LOC100515049, Angiotensin-converting enzyme, Sus scrofa

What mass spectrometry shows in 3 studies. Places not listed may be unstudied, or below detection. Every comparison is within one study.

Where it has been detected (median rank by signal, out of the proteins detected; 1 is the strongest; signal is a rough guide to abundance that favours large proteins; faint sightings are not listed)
- sperm; #220 of 1800 (1 study)
- sperm; #240 of 1700 (1 study)

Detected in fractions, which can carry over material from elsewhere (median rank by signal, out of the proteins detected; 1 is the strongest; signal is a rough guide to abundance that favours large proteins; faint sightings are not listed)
- seminal plasma, extracellular vesicles; #380 of 1700 (1 study)